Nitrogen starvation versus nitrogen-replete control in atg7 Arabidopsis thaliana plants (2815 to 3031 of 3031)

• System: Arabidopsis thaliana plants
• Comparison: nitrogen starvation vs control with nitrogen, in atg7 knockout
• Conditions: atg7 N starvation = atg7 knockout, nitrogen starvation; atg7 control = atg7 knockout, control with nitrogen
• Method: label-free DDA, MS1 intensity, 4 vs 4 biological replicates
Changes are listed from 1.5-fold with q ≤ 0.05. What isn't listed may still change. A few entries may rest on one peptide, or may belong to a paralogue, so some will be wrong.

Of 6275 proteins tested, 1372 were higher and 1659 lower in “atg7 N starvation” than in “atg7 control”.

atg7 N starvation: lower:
• Hygromycin-Sensitive 1 (AT5G55210.1) — 1.7×
• U2 small nuclear ribonucleoprotein B'' (U2B'') — 1.7×
• Probable inactive receptor kinase At3g08680 (At3g08680) — 1.7×
• Putative metallophosphoesterase At3g03305 (At3g03305) — 1.7×
• (thale cress) hypothetical protein (At1g27090) — 1.7×
• Large ribosomal subunit protein eL6x (RPL6C) — 1.7×
• Protein PLASTID MOVEMENT IMPAIRED 1 (PMI1) — 1.7×
• Plant intracellular Ras-group-related LRR protein 3 (PIRL3) — 1.7×
• Large ribosomal subunit protein eL33z (RPL35AB) — 1.7×
• MLP-like protein 28 (MLP28) — 1.7×
• Alpha-L-fucosidase 2 (FUC95A) — 1.7×
• Lipoamide acyltransferase component of branched-chain alpha-keto acid dehydrogenase complex, mitochondrial (BCE2) — 1.7×
• Small ribosomal subunit protein eS4x (RPS4D) — 1.7×
• Diaminopimelate decarboxylase 2, chloroplastic (LYSA2) — 1.7×
• Fatty-acid-binding protein 3, chloroplastic (FAP3) — 1.7×
• Clavaminate synthase-like protein At3g21360 (At3g21360) — 1.7×
• Small ribosomal subunit protein eS6z (RPS6A) — 1.7×
• Small ribosomal subunit protein mS78 (rPPR3a) (At1g55890) — 1.7×
• Transducin family protein / WD-40 repeat family protein (At3g33530) — 1.7×
• ATP-dependent zinc metalloprotease FTSH 4, mitochondrial (FTSH4) — 1.7×
• EMBRYO DEFECTIVE 3120 (AT3G14900.1) — 1.7×
• Serine--glyoxylate aminotransferase (AGT1) — 1.7×
• RGG repeats nuclear RNA binding protein B (RGGB) — 1.7×
• Autophagy-related protein 8e (ATG8E) — 1.7×
• 3-hydroxyisobutyryl-CoA hydrolase-like protein 1, mitochondrial (At3g60510) — 1.7×
• Protein RER1C (RER1C) — 1.7×
• Ribosomal RNA-processing protein 40 (At2g25355) — 1.7×
• Protein C2-DOMAIN ABA-RELATED 10 (CAR10) — 1.7×
• Chaperone protein ClpC2, chloroplastic (CLPC2) — 1.7×
• Protein TIC 56, chloroplastic (TIC56) — 1.7×
• Large ribosomal subunit protein eL34z (RPL34A) — 1.7×
• Probable alpha,alpha-trehalose-phosphate synthase [UDP-forming] 8 (TPS8) — 1.7×
• tRNA pseudouridine(55) synthase (At1g20410) — 1.7×
• FERREDOXIN-NADP(+) OXIDOREDUCTASE -LIKE (AT1G15140.1) — 1.7×
• AT1G51400.1 — 1.7×
• Chlorophyll a-b binding protein 6, chloroplastic (LHCA1) — 1.7×
• (thale cress) hypothetical protein (At3g59980) — 1.7×
• Plastidial pyruvate kinase 1, chloroplastic (PKP1) — 1.7×
• Uncharacterized protein At3g18230 (At3g18230) — 1.7×
• Acyl carrier protein 3, chloroplastic (ACP3) — 1.7×
• Thylakoid lumenal 19 kDa protein, chloroplastic (At3g63540) — 1.6×
• Transcription factor bHLH117 (BHLH117) — 1.6×
• Stress-induced protein KIN2 (KIN2) — 1.6×
• Protein CURVATURE THYLAKOID 1A, chloroplastic (CURT1A) — 1.6×
• SNF1-related protein kinase regulatory subunit gamma-1 (KING1) — 1.6×
• J domain-containing protein (At3g08910) — 1.6×
• K(+) efflux antiporter 1, chloroplastic (KEA1) — 1.6×
• Jacalin-related lectin 11 (JAL11) — 1.6×
• DNA-directed RNA polymerases II, IV and V subunit 8B (NRPB8B) — 1.6×
• Methylcrotonoyl-CoA carboxylase beta chain, mitochondrial (MCCB) — 1.6×
• Cytochrome b-c1 complex subunit 6-1, mitochondrial (QCR6-1) — 1.6×
• Protein-L-isoaspartate O-methyltransferase 1 (PIMT1) — 1.6×
• light harvesting complex photosystem II subunit 6 (AT1G15820.1) — 1.6×
• Photosystem I reaction center subunit V, chloroplastic (PSAG) — 1.6×
• U-box domain-containing protein 14 (PUB14) — 1.6×
• Photosystem II 22 kDa protein, chloroplastic (PSBS) — 1.6×
• Pantoate--beta-alanine ligase (At5g48840) — 1.6×
• Threonine synthase 1, chloroplastic (TS1) — 1.6×
• 65-kDa microtubule-associated protein 1 (MAP65-1) — 1.6×
• CDP-diacylglycerol--inositol 3-phosphatidyltransferase 1 (PIS1) — 1.6×
• Superoxide dismutase [Fe] 3, chloroplastic (FSD3) — 1.6×
• Ethylene-responsive transcription factor 1B (ERF1B) — 1.6×
• Large ribosomal subunit protein P3z (RPP3A) — 1.6×
• ATP synthase E chain (At3g01130) — 1.6×
• At2g32600/T26B15.16 (At2g32600) — 1.6×
• NADH-ubiquinone oxidoreductase chain 1 (ND1) — 1.6×
• Kinesin-like protein KIN-14A (KIN14A) — 1.6×
• Pre-rRNA-processing protein TSR2 (At5g27990) — 1.6×
• Glucose-inhibited division family A protein (At2g13440) — 1.6×
• Elongation factor P (EF-P) family protein (At3g08740) — 1.6×
• Large ribosomal subunit protein uL1y (RPL10AB) — 1.6×
• NADH-ubiquinone oxidoreductase chain 2 (ND2) — 1.6×
• transaldolase (At1g12230) — 1.6×
• Small ribosomal subunit protein uS17x (RPS11C) — 1.6×
• AT5G08540.1 — 1.6×
• Arginine biosynthesis bifunctional protein ArgJ, chloroplastic (At2g37500) — 1.6×
• THO complex subunit 7B (THO7B) — 1.6×
• UspA domain-containing protein (At3g11930) — 1.6×
• AT1G20220.1 — 1.6×
• embryo defective 2004 (At1g10510) — 1.6×
• Small ribosomal subunit protein uS12m (RPS12) — 1.6×
• DEAD-box ATP-dependent RNA helicase 14 (RH14) — 1.6×
• D-xylose-proton symporter-like 3, chloroplastic (At5g59250) — 1.6×
• Prohibitin-4, mitochondrial (PHB4) — 1.6×
• Selenium-binding protein 2 (SBP2) — 1.6×
• ER membrane protein complex subunit 1 (At5g11560) — 1.6×
• Diaminopimelate decarboxylase 1, chloroplastic (LYSA1) — 1.6×
• Large ribosomal subunit protein uL23m (At4g39880) — 1.6×
• Sodium/pyruvate cotransporter BASS2, chloroplastic (BASS2) — 1.6×
• Sugar transport protein 1 (STP1) — 1.6×
• Copia-like retroelement pol polyprotein (At2g19680) — 1.6×
• Hydroxyproline O-arabinosyltransferase 1 (HPAT1) — 1.6×
• Exosome complex exonuclease RRP46 homolog (RRP46) — 1.6×
• GDT1-like protein 5 (At1g68650) — 1.6×
• Aquaporin PIP2-7 (PIP2-7) — 1.6×
• SWI/SNF complex subunit SWI3C (SWI3C) — 1.6×
• Uncharacterized membrane protein At1g75140 (At1g75140) — 1.6×
• Uncharacterized protein (At1g33810) — 1.6×
• Calcium-dependent protein kinase 1 (CPK1) — 1.6×
• SEC12-like protein 2 (STL2P) — 1.6×
• Protein HASTY 1 (HST1) — 1.6×
• Small ribosomal subunit protein eS10x (RPS10C) — 1.6×
• At1g65020 (At1g65020) — 1.6×
• E3 ubiquitin-protein ligase UPL6 (UPL6) — 1.6×
• 3-oxoacyl-[acyl-carrier-protein] synthase II, chloroplastic (KAS2) — 1.6×
• Serine/threonine protein phosphatase 2A 59 kDa regulatory subunit B' eta isoform (B'ETA) — 1.6×
• Nascent polypeptide-associated complex subunit alpha-like protein 1 (At3g12390) — 1.6×
• AT1G18680.1 — 1.6×
• Protein Associated With Hrd1-2 (AT5G47420.1) — 1.6×
• Large ribosomal subunit protein eL20y (RPL18AB) — 1.6×
• Glycine--tRNA ligase, chloroplastic/mitochondrial 2 (EDD1) — 1.6×
• Non-specific lipid transfer protein GPI-anchored 6 (LTPG6) — 1.6×
• Mitochondrial outer membrane import complex protein METAXIN (MTX1) — 1.6×
• Cationic amino acid transporter 9, chloroplastic (CAT9) — 1.6×
• leucine zipper-EF-hand-containing transmembrane protein 1 (AT3G59820.2) — 1.6×
• Nucleotidylyl transferase superfamily protein (At3g27610) — 1.6×
• Regulator of chromosome condensation (RCC1) family protein (At5g11580) — 1.6×
• Beta-glucosidase 16 (BGLU16) — 1.6×
• Acetamidase/Formamidase family protein (At4g37550) — 1.6×
• cytochrome P450, family 706, subfamily A, polypeptide 1 (At4g22690) — 1.6×
• ADP,ATP carrier protein 1, mitochondrial (AAC1) — 1.6×
• Aquaporin TIP1-2 (TIP1-2) — 1.6×
• Octanoyltransferase LIP2p, chloroplastic (LIP2P) — 1.6×
• Bifunctional monothiol glutaredoxin-S16, chloroplastic (GRXS16) — 1.6×
• ATPase 3, plasma membrane-type (AHA3) — 1.6×
• Biotin carboxyl carrier protein of acetyl-CoA carboxylase 1, chloroplastic (BCCP1) — 1.6×
• Probable methyltransferase PMT20 (At1g31850) — 1.6×
• Endoribonuclease YBEY, chloroplastic (YBEY) — 1.6×
• AT4G08310 protein (At4g08310) — 1.6×
• UDP-glucuronate 4-epimerase 6 (GAE6) — 1.6×
• ARF guanine-nucleotide exchange factor GNL1 (GNL1) — 1.6×
• Large ribosomal subunit protein uL1z (RPL10AA) — 1.6×
• CREG-like beta-barrel domain-containing protein (At1g51560) — 1.6×
• Protein TPLATE (TPLATE) — 1.6×
• Alcohol dehydrogenase-like 1 (At1g22430) — 1.6×
• ARM repeat superfamily protein (At3g02710) — 1.6×
• Beta-galactosidase 9 (BGAL9) — 1.6×
• At5g52190 (At5g52190) — 1.6×
• Diacylglycerol O-acyltransferase 3 (DGAT3) — 1.6×
• Adenylyl-sulfate kinase 2, chloroplastic (APK2) — 1.6×
• Two-on-two hemoglobin-3 (GLB3) — 1.6×
• GTPase LSG1-2 (LSG1-2) — 1.6×
• Mitochondrial import inner membrane translocase subunit TIM13 (TIM13) — 1.6×
• (thale cress) hypothetical protein (At5g07900) — 1.6×
• RRM domain-containing protein (At2g46780) — 1.6×
• Plastidial pyruvate kinase 2 (PKP2) — 1.6×
• AP-2 complex subunit mu (AP2M) — 1.6×
• Polyadenylate-binding protein 4 (PAB4) — 1.6×
• ATP-dependent zinc metalloprotease FTSH 2, chloroplastic (FTSH2) — 1.6×
• At3g05625 (At3g05625) — 1.6×
• AT4G10750.1 — 1.6×
• RNA-binding glycine-rich protein D2 (At2g33410) — 1.5×
• Protein BONZAI 2 (BON2) — 1.5×
• Protein STICHEL (STI) — 1.5×
• Phenylalanine--tRNA ligase, chloroplastic/mitochondrial (At3g58140) — 1.5×
• Synaptotagmin-1 (SYT1) — 1.5×
• (thale cress) hypothetical protein (At5g61220) — 1.5×
• RGG repeats nuclear RNA binding protein C (RGGC) — 1.5×
• F3F19.21 protein (At1g13190) — 1.5×
• At4g29690 (At4g29690) — 1.5×
• SMALLER WITH VARIABLE BRANCHES (At1g56580) — 1.5×
• BAHD acyltransferase DCR (DCR) — 1.5×
• Small ribosomal subunit protein eS25y (RPS25B) — 1.5×
• Small ribosomal subunit protein uS3c (rps3) — 1.5×
• Pseudouridine synthase family protein (At3g04820) — 1.5×
• Nascent polypeptide-associated complex subunit alpha-like protein 2 (At3g49470) — 1.5×
• Large ribosomal subunit protein eL13z (RPL13B) — 1.5×
• Thylakoid lumenal protein TL20.3, chloroplastic (TL20.3) — 1.5×
• Protein TOC75-3, chloroplastic (TOC75-3) — 1.5×
• Ubiquitin-like domain-containing CTD phosphatase (At4g06599) — 1.5×
• NADH-ubiquinone oxidoreductase chain 5 (ND5) — 1.5×
• Nudix hydrolase 23, chloroplastic (NUDT23) — 1.5×
• UDP-glycosyltransferase 87A1 (UGT87A1) — 1.5×
• Pyruvate dehydrogenase E1 component subunit beta-2, chloroplastic (PDH-E1 BETA) — 1.5×
• Germin-like protein subfamily 1 member 11 (At5g38940) — 1.5×
• AT2G03140.12 — 1.5×
• Protein HIGH ARSENIC CONTENT 1, mitochondrial (HAC1) — 1.5×
• 10 kDa chaperonin 2, chloroplastic (CPN10-2) — 1.5×
• Probable transcriptional regulatory protein At2g25830 (At2g25830) — 1.5×
• Probable xyloglucan endotransglucosylase/hydrolase protein 7 (XTH7) — 1.5×
• PI-PLC X domain-containing protein At5g67130 (At5g67130) — 1.5×
• Glucose-6-phosphate 1-dehydrogenase 2, chloroplastic (G6PD2) — 1.5×
• Phosphoglucan phosphatase LSF2, chloroplastic (LSF2) — 1.5×
• (thale cress) hypothetical protein (At3g09890) — 1.5×
• Glutamine--fructose-6-phosphate aminotransferase [isomerizing] 1 (GFAT1) — 1.5×
• Protein RETICULATA-RELATED 1, chloroplastic (RER1) — 1.5×
• Septum site-determining protein minD homolog, chloroplastic (MIND1) — 1.5×
• Large ribosomal subunit protein uL24y (RPL26B) — 1.5×
• GDP-mannose 3,5-epimerase (At5g28840) — 1.5×
• Translocase of chloroplast 159, chloroplastic (TOC159) — 1.5×
• Large ribosomal subunit protein eL30x (RPL30C) — 1.5×
• Transcription factor bHLH125 (BHLH125) — 1.5×
• GDSL esterase/lipase LTL1 (LTL1) — 1.5×
• Small ribosomal subunit protein mS79 (rPPR3b) (At3g13160) — 1.5×
• [Pyruvate dehydrogenase (acetyl-transferring)] kinase, mitochondrial (PDK) — 1.5×
• 3-isopropylmalate dehydrogenase 2, chloroplastic (IMDH2) — 1.5×
• unknown protein (At1g63610) — 1.5×
• Small RNA degrading nuclease 3 (SDN3) — 1.5×
• AT4g39150/T22F8_50 (At4g39150) — 1.5×
• Small ribosomal subunit protein eS25w (RPS25E) — 1.5×
• Calcyclin-binding protein (At1g30070) — 1.5×
• Large ribosomal subunit protein eL15z (RPL15A) — 1.5×
• Elongation factor Ts, mitochondrial (EFTS) — 1.5×
• DNA replication licensing factor MCM7 (MCM7) — 1.5×
• Strigolactone esterase D14 (D14) — 1.5×
• AP-2 complex subunit alpha-2 (ALPHAC-AD) — 1.5×
• U2 small nuclear ribonucleoprotein A' (U2A') — 1.5×
• Protein-lysine N-methyltransferase At3g58470 (At3g58470) — 1.5×
• Uncharacterized protein At2g22400 (At2g22400) — 1.5×
• Glycoside hydrolase family 19 catalytic domain-containing protein (At4g01700) — 1.5×
• Sister chromatid cohesion protein PDS5 homolog A (PDS5A) — 1.5×
• Protein KTI12 homolog (KTI12) — 1.5×
• Uncharacterized protein At1g21065 (At1g21065) — 1.5×
• ARM repeat superfamily protein (At5g36230) — 1.5×
• DUF7734 domain-containing protein (At2g01755) — 1.5×
• Sulfiredoxin, chloroplastic/mitochondrial (SRX) — 1.5×
• Phragmoplastin DRP1C (DRP1C) — 1.5×